**CYP38, Peptidyl-prolyl cis-trans isomerase CYP38, chloroplastic in Arabidopsis thaliana [Q9SSA5]**

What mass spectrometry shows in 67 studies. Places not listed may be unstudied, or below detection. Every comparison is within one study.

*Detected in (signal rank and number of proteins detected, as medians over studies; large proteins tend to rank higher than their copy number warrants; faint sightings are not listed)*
leaf epidermis (Arabidopsis thaliana with Fusarium graminearum) | no. 160 of 3600 (1 study)
leaf epidermis | no. 190 of 3700 (1 study)
leaf | no. 200 of 2100 (17 studies, middle half 140 to 310)
rosette | no. 320 of 2500 (5 studies, 170 to 590)
shoot | no. 460 of 4100 (6 studies, 74 to 2700)
whole plant | no. 540 of 4600 (5 studies, 260 to 1100)
seedling | no. 530 of 3900 (20 studies, middle half 320 to 1100)
seedling (Arabidopsis thaliana with Actinacidiphila cocklensis) | no. 470 of 2400 (1 study)
seedling (Arabidopsis thaliana with Actinacidiphila bryophytorum) | no. 480 of 2400 (1 study)
root | no. 1700 of 4500 (3 studies, 360 to 4100)
dry seed | no. 1400 of 2800 (1 study)
seed | no. 2700 of 7800 (1 study)
cultured cells | no. 1900 of 2800 (1 study)

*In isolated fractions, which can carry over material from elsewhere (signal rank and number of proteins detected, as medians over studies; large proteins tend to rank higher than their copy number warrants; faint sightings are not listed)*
leaf, chloroplasts | no. 52 of 1400 (1 study)
shoot, thylakoids | no. 110 of 2600 (1 study)
leaf, soluble fraction | no. 160 of 2000 (2 studies, 86 to 230)
leaf, thylakoid membranes | no. 150 of 1100 (3 studies, 90 to 230)
leaf apoplast, apoplastic fluid | no. 200 of 1800 (1 study)
leaf apoplast, apoplastic fluid (Arabidopsis thaliana with Albugo laibachii) | no. 230 of 2000 (1 study)
leaf apoplast, apoplastic fluid (Arabidopsis thaliana with Albugo candida) | no. 300 of 2000 (1 study)
leaf, ammonium sulfate fraction | no. 260 of 1300 (1 study)
leaf, apoplastic fluid | no. 310 of 1300 (1 study)
chloroplasts | no. 570 of 3700 (1 study)
cotyledon, soluble fraction | no. 430 of 1800 (1 study)

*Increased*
seeds of Arabidopsis thaliana accession Cvi-0 vs seeds of Arabidopsis thaliana accession Col-0 | Cvi-0 vs Col-0, imbibed seeds, polysomal fraction | 2.1× (n=3)
whole seedlings of Arabidopsis thaliana Col-0 grown 3 days in the dark | 24 h white light vs 0 h (etiolated) | 2.9× (n=3)
whole seedlings of Arabidopsis thaliana Col-0 grown 3 days in the dark | 48 h white light vs 0 h (etiolated) | 5.4× (n=3)
whole seedlings of Arabidopsis thaliana Col-0 grown 3 days in the dark | 72 h white light vs 0 h (etiolated) | 7.6× (n=3)
whole seedlings of Arabidopsis thaliana Col-0 grown 3 days in the dark | 96 h white light vs 0 h (etiolated) | 7.3× (n=3)
Arabidopsis thaliana cell suspension cultures | light-grown vs dark-grown | quantified only in light (n=4)

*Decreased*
seeds of Arabidopsis thaliana accession Col-0 | imbibed (48 h) vs after-ripened seeds, monosomal fraction | 4.3× (n=3)
seeds of Arabidopsis thaliana accession Col-0 | imbibed (48 h) vs freshly harvested seeds, polysomal fraction | 3× (n=3)
seeds of Arabidopsis thaliana accession Cvi-0 | imbibed (48 h) vs after-ripened seeds, monosomal fraction | 1.9× (n=3)
seedlings of Arabidopsis thaliana Col-0 | gun1-101 clpc1 double mutant (20 days) vs wild type (11 days) | 2.1× (n=3)
3-day-old Arabidopsis thaliana seedlings | bpg2 mutant with heterozygous uS10c deletion vs wild type | 4.4× (n=3)
6-day-old Arabidopsis thaliana Col-0 seedlings | lincomycin vs untreated, in Col-0 | 22× (n=3)
6-day-old Arabidopsis thaliana gun1-102 mutant seedlings | lincomycin vs untreated, in gun1-102 mutant | 12× (n=3)
whole Arabidopsis thaliana plants | var1-1 mutant vs wild type, under cold stress at 12 °C | 2.7× (n=3)
shoots of 14-day-old Arabidopsis thaliana seedlings grown on MS Gelzan plates | proUBQ10::sfGFP-MfnG (OMY-producing) vs wild type | 1.9× (n=3)

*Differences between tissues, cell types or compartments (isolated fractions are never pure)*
Arabidopsis thaliana | purified trichomes vs trichome-depleted leaf | 14× lower (n=4)